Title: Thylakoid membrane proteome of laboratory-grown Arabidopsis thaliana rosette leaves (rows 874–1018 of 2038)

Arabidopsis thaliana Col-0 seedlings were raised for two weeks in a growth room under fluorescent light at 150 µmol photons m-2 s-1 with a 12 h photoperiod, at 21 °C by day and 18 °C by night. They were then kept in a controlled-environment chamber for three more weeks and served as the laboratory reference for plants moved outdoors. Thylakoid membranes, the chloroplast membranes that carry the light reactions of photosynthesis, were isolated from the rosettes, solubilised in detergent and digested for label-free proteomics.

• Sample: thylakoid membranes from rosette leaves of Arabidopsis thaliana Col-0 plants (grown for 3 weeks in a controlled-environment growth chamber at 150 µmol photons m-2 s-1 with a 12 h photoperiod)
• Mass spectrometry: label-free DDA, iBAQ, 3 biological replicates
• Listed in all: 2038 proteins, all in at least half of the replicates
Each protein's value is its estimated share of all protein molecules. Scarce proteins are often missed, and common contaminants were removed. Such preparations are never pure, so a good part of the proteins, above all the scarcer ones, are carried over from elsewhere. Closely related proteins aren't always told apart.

{"symbol": "MORF8", "accession": "Q9LKA5", "description": "Multiple organellar RNA editing factor 8, chloroplastic/mitochondrial", "amount (ppm)": 14, "usual_location": "mitochondrion and plastid"}
{"symbol": "CYS6", "accession": "Q8H0X6", "description": "Cysteine proteinase inhibitor 6", "amount (ppm)": 14, "usual_location": "secreted"}
{"symbol": "SGT1B", "accession": "Q9SUT5", "description": "Protein SGT1 homolog B", "amount (ppm)": 14, "usual_location": "cytoplasm and nucleus"}
{"symbol": "UEV1D", "accession": "Q9SVD7", "description": "Ubiquitin-conjugating enzyme E2 variant 1D", "amount (ppm)": 14, "usual_location": ""}
{"symbol": "OST1A", "accession": "Q9SFX3", "description": "Dolichyl-diphosphooligosaccharide--protein glycosyltransferase subunit 1A", "amount (ppm)": 14, "usual_location": "endoplasmic reticulum"}
{"symbol": "ABCF1", "accession": "Q9FJH6", "description": "ABC transporter F family member 1", "amount (ppm)": 14, "usual_location": ""}
{"symbol": "MWD9.13", "accession": "Q84TE7", "description": "At5g22340", "amount (ppm)": 14, "usual_location": ""}
{"symbol": "NHL3", "accession": "Q9FNH6", "description": "NDR1/HIN1-like protein 3", "amount (ppm)": 14, "usual_location": "cell membrane"}
{"symbol": "CYP706A1", "accession": "F4JLY4", "description": "Cytochrome P450, family 706, subfamily A, polypeptide 1", "amount (ppm)": 14, "usual_location": ""}
{"symbol": "SR34A", "accession": "A2RVS6", "description": "Serine/arginine-rich splicing factor SR34A", "amount (ppm)": 14, "usual_location": "nucleus and nucleoplasm"}
{"symbol": "F29G20.19", "accession": "O23137", "description": "At1g22850/F29G20_19", "amount (ppm)": 14, "usual_location": ""}
{"symbol": "VHA-D", "accession": "Q9XGM1", "description": "V-type proton ATPase subunit D", "amount (ppm)": 14, "usual_location": "vacuole"}
{"symbol": "BTF3", "accession": "Q9SMW7", "description": "Basic transcription factor 3", "amount (ppm)": 14, "usual_location": ""}
{"symbol": "NHD1", "accession": "Q9LT68", "description": "Sodium/proton antiporter 1", "amount (ppm)": 13, "usual_location": "plastid and chloroplast"}
{"symbol": "MLP28", "accession": "Q9SSK9", "description": "MLP-like protein 28", "amount (ppm)": 13, "usual_location": ""}
{"symbol": "MEC18.18", "accession": "Q9LHL7", "description": "Aha1 domain-containing protein", "amount (ppm)": 13, "usual_location": ""}
{"symbol": "At4g12830", "accession": "Q93ZN4", "description": "AT4g12830/T20K18_180", "amount (ppm)": 13, "usual_location": ""}
{"symbol": "At2g03510", "accession": "Q9ZQ87", "description": "Expressed protein", "amount (ppm)": 13, "usual_location": ""}
{"symbol": "PAP10", "accession": "Q8W4F1", "description": "Probable plastid-lipid-associated protein 10, chloroplastic", "amount (ppm)": 13, "usual_location": "plastid and chloroplast"}
{"symbol": "At1g50020", "accession": "Q9LPM3", "description": "F2J10.10 protein", "amount (ppm)": 13, "usual_location": ""}
{"symbol": "MDAR4", "accession": "Q9LK94", "description": "Monodehydroascorbate reductase 4, peroxisomal", "amount (ppm)": 13, "usual_location": "peroxisome"}
{"symbol": "At1g72640", "accession": "F4IDE8", "description": "NAD(P)-binding Rossmann-fold superfamily protein", "amount (ppm)": 13, "usual_location": ""}
{"symbol": "At5g19370", "accession": "Q93WI0", "description": "Rhodanese-like/PpiC domain-containing protein 12, chloroplastic", "amount (ppm)": 13, "usual_location": "plastid and chloroplast"}
{"symbol": "HSP70-3", "accession": "O65719", "description": "Heat shock 70 kDa protein 3", "amount (ppm)": 13, "usual_location": "cytoplasm and nucleus"}
{"symbol": "PDIL2-3", "accession": "O48773", "description": "Protein disulfide-isomerase 2-3", "amount (ppm)": 13, "usual_location": "endoplasmic reticulum"}
{"symbol": "LCKB2", "accession": "O82359", "description": "Sphingoid long-chain bases kinase 2, mitochondrial", "amount (ppm)": 13, "usual_location": "mitochondrion"}
{"symbol": "At5g05200", "accession": "Q9ASX5", "description": "Uncharacterized aarF domain-containing protein kinase At5g05200, chloroplastic", "amount (ppm)": 13, "usual_location": "plastid and chloroplast"}
{"symbol": "TMN12", "accession": "F4JRE0", "description": "Transmembrane 9 superfamily member 12", "amount (ppm)": 13, "usual_location": "endosome membrane and Golgi"}
{"symbol": "PPT1", "accession": "Q8RXN3", "description": "Phosphoenolpyruvate/phosphate translocator 1, chloroplastic", "amount (ppm)": 13, "usual_location": "plastid and chloroplast"}
{"symbol": "HON5", "accession": "Q4V3D1", "description": "At1g48620", "amount (ppm)": 13, "usual_location": ""}
{"symbol": "UGT88A1", "accession": "Q9LK73", "description": "UDP-glycosyltransferase 88A1", "amount (ppm)": 13, "usual_location": ""}
{"symbol": "PTAC3", "accession": "F4J3M2", "description": "Plastid transcriptionally active 3", "amount (ppm)": 13, "usual_location": ""}
{"symbol": "APK1", "accession": "Q43295", "description": "Adenylyl-sulfate kinase 1, chloroplastic", "amount (ppm)": 13, "usual_location": "plastid and chloroplast"}
{"symbol": "F15G16.210", "accession": "Q9M356", "description": "Eukaryotic aspartyl protease family protein", "amount (ppm)": 13, "usual_location": ""}
{"symbol": "TSN1", "accession": "Q8VZG7", "description": "Ribonuclease TUDOR 1", "amount (ppm)": 13, "usual_location": "cytoplasm and cytoplasmic granule"}
{"symbol": "ORLIKE", "accession": "Q8VYD8", "description": "Protein ORANGE-LIKE, chloroplastic", "amount (ppm)": 13, "usual_location": "plastid and chloroplast"}
{"symbol": "PTAC18", "accession": "Q9SKY2", "description": "Plastid transcriptionally active 18", "amount (ppm)": 13, "usual_location": ""}
{"symbol": "CLH1", "accession": "O22527", "description": "Chlorophyllase-1", "amount (ppm)": 13, "usual_location": "cytoplasm and cytosol"}
{"symbol": "RD2", "accession": "Q9SIJ8", "description": "Adenine nucleotide alpha hydrolases-like superfamily protein", "amount (ppm)": 13, "usual_location": ""}
{"symbol": "PSY1", "accession": "P37271", "description": "Phytoene synthase 1, chloroplastic", "amount (ppm)": 13, "usual_location": "plastid and chloroplast"}
{"symbol": "EIF2", "accession": "O64490", "description": "protein-synthesizing GTPase", "amount (ppm)": 13, "usual_location": ""}
{"symbol": "CCOAOMT1", "accession": "O49499", "description": "Caffeoyl-CoA O-methyltransferase 1", "amount (ppm)": 12, "usual_location": ""}
{"symbol": "PDX11/PDX1L4", "accession": "O80448", "description": "Pyridoxal 5'-phosphate synthase subunit PDX1.1", "amount (ppm)": 12, "usual_location": "cytoplasm"}
{"symbol": "MSH12.19", "accession": "Q9FNA1", "description": "Uncharacterized protein At5g13720", "amount (ppm)": 12, "usual_location": ""}
{"symbol": "BAM3", "accession": "O23553", "description": "Beta-amylase 3, chloroplastic", "amount (ppm)": 12, "usual_location": "plastid and chloroplast"}
{"symbol": "At2g45640", "accession": "O64644", "description": "Histone deacetylase complex subunit SAP18", "amount (ppm)": 12, "usual_location": ""}
{"symbol": "MLP423", "accession": "Q93VR4", "description": "MLP-like protein 423", "amount (ppm)": 12, "usual_location": ""}
{"symbol": "PAO", "accession": "Q9FYC2", "description": "Pheophorbide a oxygenase, chloroplastic", "amount (ppm)": 12, "usual_location": "plastid and chloroplast"}
{"symbol": "RPP2B", "accession": "Q9SLF7", "description": "Large ribosomal subunit protein P2y", "amount (ppm)": 12, "usual_location": ""}
{"symbol": "At5g25754", "accession": "F4JY76", "description": "Eukaryotic translation initiation factor 3 subunit L", "amount (ppm)": 12, "usual_location": ""}
{"symbol": "VSR3", "accession": "O80977", "description": "Vacuolar-sorting receptor 3", "amount (ppm)": 12, "usual_location": "membrane and Golgi"}
{"symbol": "XBCP3", "accession": "Q0WVJ5", "description": "At1g09850", "amount (ppm)": 12, "usual_location": ""}
{"symbol": "TUBB3/TUBB2", "accession": "Q9ASR0", "description": "Tubulin beta-3 chain", "amount (ppm)": 12, "usual_location": "cytoplasm and cytoskeleton"}
{"symbol": "RPL14A", "accession": "Q9SIM4", "description": "Large ribosomal subunit protein eL14z", "amount (ppm)": 12, "usual_location": ""}
{"symbol": "PSA3", "accession": "Q9M3C6", "description": "Photosystem I assembly factor PSA3, chloroplastic", "amount (ppm)": 12, "usual_location": "plastid and chloroplast"}
{"symbol": "LLP", "accession": "Q9LZF5", "description": "Lectin-like protein", "amount (ppm)": 12, "usual_location": "secreted and extracellular space"}
{"symbol": "At3g23300", "accession": "Q8H118", "description": "Probable methyltransferase PMT1", "amount (ppm)": 12, "usual_location": "Golgi"}
{"symbol": "RAF1.1", "accession": "Q9LKR8", "description": "Rubisco accumulation factor 1.1, chloroplastic", "amount (ppm)": 12, "usual_location": "plastid and chloroplast"}
{"symbol": "PTAC12", "accession": "F4IHY7", "description": "Protein PLASTID TRANSCRIPTIONALLY ACTIVE 12, chloroplastic", "amount (ppm)": 12, "usual_location": "plastid and chloroplast"}
{"symbol": "SPDSYN2", "accession": "O48661", "description": "Spermidine synthase 2", "amount (ppm)": 12, "usual_location": ""}
{"symbol": "RSZ21", "accession": "O81127", "description": "Serine/arginine-rich splicing factor RSZ21", "amount (ppm)": 12, "usual_location": "nucleus"}
{"symbol": "ADNT1", "accession": "O04619", "description": "Mitochondrial adenine nucleotide transporter ADNT1", "amount (ppm)": 12, "usual_location": "mitochondrion"}
{"symbol": "At1g09620", "accession": "F4I116", "description": "Leucine--tRNA ligase, cytoplasmic", "amount (ppm)": 12, "usual_location": "cytoplasm and cytosol"}
{"symbol": "KNAT4/KNAT3/KNAT5", "accession": "P48001", "description": "Homeobox protein knotted-1-like 4", "amount (ppm)": 12, "usual_location": "nucleus"}
{"symbol": "At4g31480", "accession": "Q9SV21", "description": "Coatomer subunit beta-1", "amount (ppm)": 12, "usual_location": "cytoplasm and Golgi"}
{"symbol": "RAF1.2", "accession": "Q9SR19", "description": "Rubisco accumulation factor 1.2, chloroplastic", "amount (ppm)": 12, "usual_location": "plastid and chloroplast"}
{"symbol": "FKBP20-2", "accession": "Q0WRJ7", "description": "Peptidyl-prolyl cis-trans isomerase FKBP20-2, chloroplastic", "amount (ppm)": 12, "usual_location": "plastid and chloroplast"}
{"symbol": "AIM1", "accession": "Q9ZPI6", "description": "Peroxisomal fatty acid beta-oxidation multifunctional protein AIM1", "amount (ppm)": 12, "usual_location": "peroxisome"}
{"symbol": "LUT2", "accession": "Q38932", "description": "Lycopene epsilon cyclase, chloroplastic", "amount (ppm)": 12, "usual_location": "plastid and chloroplast"}
{"symbol": "At3g62360", "accession": "A0A1I9LSH2", "description": "Carbohydrate-binding-like fold", "amount (ppm)": 12, "usual_location": ""}
{"symbol": "MINE1", "accession": "Q9C4Z7", "description": "Cell division topological specificity factor homolog, chloroplastic", "amount (ppm)": 12, "usual_location": "plastid and chloroplast"}
{"symbol": "PTAC10", "accession": "F4JF21", "description": "Protein PLASTID TRANSCRIPTIONALLY ACTIVE 10", "amount (ppm)": 11, "usual_location": "plastid and chloroplast"}
{"symbol": "At2g34160", "accession": "O22969", "description": "Uncharacterized protein At2g34160", "amount (ppm)": 11, "usual_location": ""}
{"symbol": "GGPPS1", "accession": "P34802", "description": "Heterodimeric geranylgeranyl pyrophosphate synthase large subunit 1, chloroplastic", "amount (ppm)": 11, "usual_location": "plastid and chloroplast"}
{"symbol": "PDF1B", "accession": "Q9FUZ2", "description": "Peptide deformylase 1B, chloroplastic/mitochondrial", "amount (ppm)": 11, "usual_location": "plastid and chloroplast"}
{"symbol": "HST", "accession": "Q1ACB3", "description": "Homogentisate solanesyltransferase, chloroplastic", "amount (ppm)": 11, "usual_location": "plastid and chloroplast"}
{"symbol": "RPN11", "accession": "Q9LT08", "description": "26S proteasome non-ATPase regulatory subunit 14 homolog", "amount (ppm)": 11, "usual_location": ""}
{"symbol": "SSL12", "accession": "P94111", "description": "Protein STRICTOSIDINE SYNTHASE-LIKE 12", "amount (ppm)": 11, "usual_location": "vacuole"}
{"symbol": "PTAC6", "accession": "Q9XI19", "description": "PLASTID TRANSCRIPTIONALLY ACTIVE protein 6, chloroplastic", "amount (ppm)": 11, "usual_location": "plastid and chloroplast"}
{"symbol": "HISN1B", "accession": "Q8GSJ1", "description": "ATP phosphoribosyltransferase 2, chloroplastic", "amount (ppm)": 11, "usual_location": "plastid and chloroplast"}
{"symbol": "PDIL1-1", "accession": "Q9XI01", "description": "Protein disulfide isomerase-like 1-1", "amount (ppm)": 11, "usual_location": "endoplasmic reticulum and vacuole"}
{"symbol": "MUK11.15", "accession": "Q9FMC7", "description": "Nuclear transport factor 2 (NTF2) family protein", "amount (ppm)": 11, "usual_location": ""}
{"symbol": "F9F8.12", "accession": "Q9SRL6", "description": "Outer membrane OMP85 family protein", "amount (ppm)": 11, "usual_location": ""}
{"symbol": "OEP37", "accession": "O80565", "description": "Outer envelope pore protein 37, chloroplastic", "amount (ppm)": 11, "usual_location": "plastid and chloroplast"}
{"symbol": "SLP1", "accession": "Q93VP9", "description": "SPFH/Band 7/PHB domain-containing membrane-associated protein family", "amount (ppm)": 11, "usual_location": ""}
{"symbol": "RPT3", "accession": "Q9SEI4", "description": "26S proteasome regulatory subunit 6B homolog", "amount (ppm)": 11, "usual_location": "cytoplasm and nucleus"}
{"symbol": "RPL7C", "accession": "P60039", "description": "Large ribosomal subunit protein uL30x", "amount (ppm)": 11, "usual_location": ""}
{"symbol": "At5g28840", "accession": "Q93VR3", "description": "GDP-mannose 3,5-epimerase", "amount (ppm)": 11, "usual_location": ""}
{"symbol": "RH38", "accession": "Q93ZG7", "description": "DEAD-box ATP-dependent RNA helicase 38", "amount (ppm)": 11, "usual_location": "cytoplasm and nucleus"}
{"symbol": "FLN1", "accession": "Q9M394", "description": "Fructokinase-like 1, chloroplastic", "amount (ppm)": 11, "usual_location": "plastid and chloroplast"}
{"symbol": "HCF153", "accession": "Q9SV14", "description": "AT4g31560", "amount (ppm)": 11, "usual_location": ""}
{"symbol": "At1g60710", "accession": "Q93ZN2", "description": "Probable aldo-keto reductase 4", "amount (ppm)": 11, "usual_location": ""}
{"symbol": "DEK3", "accession": "Q9SUA1", "description": "DEK domain-containing chromatin-associated protein 3", "amount (ppm)": 11, "usual_location": "nucleus and nucleolus"}
{"symbol": "At5g65840", "accession": "Q8L5Y8", "description": "Thioredoxin superfamily protein", "amount (ppm)": 11, "usual_location": ""}
{"symbol": "MT-CYB", "accession": "P42792", "description": "Cytochrome b", "amount (ppm)": 11, "usual_location": "mitochondrion"}
{"symbol": "GAMMACA3", "accession": "Q94AU7", "description": "Gamma carbonic anhydrase 3, mitochondrial", "amount (ppm)": 11, "usual_location": "mitochondrion"}
{"symbol": "At5g22580", "accession": "Q9FK81", "description": "Stress-response A/B barrel domain-containing protein At5g22580", "amount (ppm)": 11, "usual_location": ""}
{"symbol": "NOL", "accession": "Q8LEU3", "description": "Chlorophyll(ide) b reductase NOL, chloroplastic", "amount (ppm)": 11, "usual_location": "plastid and chloroplast"}
{"symbol": "CBSCBS2", "accession": "Q9CAR3", "description": "SNF1-related protein kinase regulatory subunit gamma-1-like", "amount (ppm)": 11, "usual_location": ""}
{"symbol": "RTNLB1", "accession": "Q9SUR3", "description": "Reticulon-like protein B1", "amount (ppm)": 11, "usual_location": "endoplasmic reticulum and cell membrane"}
{"symbol": "NRP1/NRP2", "accession": "Q9CA59", "description": "NAP1-related protein 1", "amount (ppm)": 11, "usual_location": "cytoplasm and nucleus"}
{"symbol": "CLPR2", "accession": "Q9XJ36", "description": "ATP-dependent Clp protease proteolytic subunit-related protein 2, chloroplastic", "amount (ppm)": 11, "usual_location": "plastid and chloroplast"}
{"symbol": "OST1B", "accession": "Q9ZUA0", "description": "Dolichyl-diphosphooligosaccharide--protein glycosyltransferase subunit 1B", "amount (ppm)": 11, "usual_location": "endoplasmic reticulum"}
{"symbol": "BCCP1", "accession": "Q42533", "description": "Biotin carboxyl carrier protein of acetyl-CoA carboxylase 1, chloroplastic", "amount (ppm)": 11, "usual_location": "plastid and chloroplast"}
{"symbol": "At4g24830", "accession": "Q9SZX3", "description": "Argininosuccinate synthase, chloroplastic", "amount (ppm)": 11, "usual_location": "plastid and chloroplast"}
{"symbol": "TIF3C1", "accession": "O49160", "description": "Eukaryotic translation initiation factor 3 subunit C", "amount (ppm)": 11, "usual_location": "cytoplasm"}
{"symbol": "CFM4", "accession": "F4JV86", "description": "RNA-binding CRS1 / YhbY (CRM) domain protein", "amount (ppm)": 10, "usual_location": ""}
{"symbol": "TMN3", "accession": "Q9ZPS7", "description": "Transmembrane 9 superfamily member 3", "amount (ppm)": 10, "usual_location": "endosome membrane and Golgi"}
{"symbol": "At2g21530", "accession": "Q8GWP4", "description": "At2g21530", "amount (ppm)": 10, "usual_location": ""}
{"symbol": "ERF1-2", "accession": "Q9LPV8", "description": "Eukaryotic peptide chain release factor subunit 1-2", "amount (ppm)": 10, "usual_location": "cytoplasm"}
{"symbol": "RPS3AB", "accession": "Q42262", "description": "Small ribosomal subunit protein eS1y", "amount (ppm)": 10, "usual_location": "cytoplasm"}
{"symbol": "PYRE-F", "accession": "Q42586", "description": "Uridine 5'-monophosphate synthase", "amount (ppm)": 10, "usual_location": ""}
{"symbol": "AVPL1/AVPL2", "accession": "Q56ZN6", "description": "Pyrophosphate-energized membrane proton pump 2", "amount (ppm)": 10, "usual_location": "Golgi"}
{"symbol": "rps14", "accession": "P56804", "description": "Small ribosomal subunit protein uS14c", "amount (ppm)": 10, "usual_location": "plastid and chloroplast"}
{"symbol": "LCYB", "accession": "Q0WVA1", "description": "Lycopene beta/epsilon cyclase protein", "amount (ppm)": 10, "usual_location": ""}
{"symbol": "DSP4", "accession": "Q9FEB5", "description": "Phosphoglucan phosphatase DSP4, chloroplastic", "amount (ppm)": 10, "usual_location": "plastid and chloroplast"}
{"symbol": "HCF222", "accession": "Q8GYN2", "description": "Chaperone", "amount (ppm)": 10, "usual_location": ""}
{"symbol": "RPN12A", "accession": "Q9SGW3", "description": "26S proteasome non-ATPase regulatory subunit 8 homolog A", "amount (ppm)": 10, "usual_location": ""}
{"symbol": "ABC1K7", "accession": "B9DGY1", "description": "Protein ACTIVITY OF BC1 COMPLEX KINASE 7, chloroplastic", "amount (ppm)": 10, "usual_location": "plastid and chloroplast"}
{"symbol": "PED1", "accession": "Q56WD9", "description": "3-ketoacyl-CoA thiolase 2, peroxisomal", "amount (ppm)": 10, "usual_location": "peroxisome and glyoxysome"}
{"symbol": "F24K9.7", "accession": "Q9SSJ0", "description": "Eukaryotic translation initiation factor 3 subunit G", "amount (ppm)": 10, "usual_location": ""}
{"symbol": "PAB", "accession": "Q94JY0", "description": "Protein IN CHLOROPLAST ATPASE BIOGENESIS, chloroplastic", "amount (ppm)": 10, "usual_location": "plastid and chloroplast"}
{"symbol": "RPN1A", "accession": "Q9SIV2", "description": "26S proteasome non-ATPase regulatory subunit 2 homolog A", "amount (ppm)": 9.9, "usual_location": "nucleus and cytoplasm"}
{"symbol": "DEGP8", "accession": "Q9LU10", "description": "Protease Do-like 8, chloroplastic", "amount (ppm)": 9.9, "usual_location": "plastid and chloroplast"}
{"symbol": "OEP80", "accession": "Q9C5J8", "description": "Outer envelope protein 80, chloroplastic", "amount (ppm)": 9.9, "usual_location": "plastid and chloroplast"}
{"symbol": "NCL", "accession": "Q8L636", "description": "Sodium/calcium exchanger NCL", "amount (ppm)": 9.9, "usual_location": "cell membrane and vacuole"}
{"symbol": "At2g46100", "accession": "F4IH88", "description": "Nuclear transport factor 2 (NTF2) family protein", "amount (ppm)": 9.9, "usual_location": ""}
{"symbol": "HPR", "accession": "Q9C9W5", "description": "Glycerate dehydrogenase HPR, peroxisomal", "amount (ppm)": 9.9, "usual_location": "peroxisome"}
{"symbol": "At2g32850", "accession": "O50071", "description": "non-specific serine/threonine protein kinase", "amount (ppm)": 9.8, "usual_location": ""}
{"symbol": "At5g03460", "accession": "Q9LZE0", "description": "Transmembrane protein", "amount (ppm)": 9.8, "usual_location": ""}
{"symbol": "HSK", "accession": "Q8L7R2", "description": "Homoserine kinase", "amount (ppm)": 9.7, "usual_location": "plastid and chloroplast"}
{"symbol": "SSL9", "accession": "Q9M1J6", "description": "Protein STRICTOSIDINE SYNTHASE-LIKE 9", "amount (ppm)": 9.7, "usual_location": "vacuole"}
{"symbol": "At3g17020", "accession": "Q9LSP5", "description": "AT3g17020/K14A17_14", "amount (ppm)": 9.7, "usual_location": ""}
{"symbol": "SSL4", "accession": "Q9SD07", "description": "Protein STRICTOSIDINE SYNTHASE-LIKE 4", "amount (ppm)": 9.7, "usual_location": "vacuole"}
{"symbol": "SFR2", "accession": "Q93Y07", "description": "Galactolipid galactosyltransferase SFR2, chloroplastic", "amount (ppm)": 9.6, "usual_location": "plastid and chloroplast"}
{"symbol": "PAB8", "accession": "Q9FXA2", "description": "Polyadenylate-binding protein 8", "amount (ppm)": 9.6, "usual_location": "cytoplasm and nucleus"}
{"symbol": "RTNLB3", "accession": "Q9SH59", "description": "Reticulon-like protein B3", "amount (ppm)": 9.6, "usual_location": "endoplasmic reticulum and vacuole"}
{"symbol": "At1g64430", "accession": "Q8VYZ8", "description": "Pentatricopeptide repeat (PPR) superfamily protein", "amount (ppm)": 9.6, "usual_location": ""}
{"symbol": "CRTISO", "accession": "Q9M9Y8", "description": "Prolycopene isomerase, chloroplastic", "amount (ppm)": 9.5, "usual_location": "plastid and chloroplast"}
{"symbol": "TKL-1", "accession": "Q8RWV0", "description": "Transketolase-1, chloroplastic", "amount (ppm)": 9.5, "usual_location": "plastid and chloroplast"}
{"symbol": "MRH10.13", "accession": "Q9FNC4", "description": "HAD superfamily, subfamily IIIB acid phosphatase", "amount (ppm)": 9.5, "usual_location": ""}
{"symbol": "At1g71810", "accession": "Q94BU1", "description": "Uncharacterized aarF domain-containing protein kinase At1g71810, chloroplastic", "amount (ppm)": 9.5, "usual_location": "plastid and chloroplast"}
{"symbol": "MFC16.13", "accession": "Q9FI15", "description": "Small nuclear ribonucleoprotein-associated protein", "amount (ppm)": 9.5, "usual_location": ""}
{"symbol": "PDH-E1 ALPHA", "accession": "O24457", "description": "Pyruvate dehydrogenase E1 component subunit alpha-3, chloroplastic", "amount (ppm)": 9.4, "usual_location": "plastid and chloroplast"}
{"symbol": "SYP121", "accession": "Q9ZSD4", "description": "Syntaxin-121", "amount (ppm)": 9.4, "usual_location": "cell membrane and Golgi"}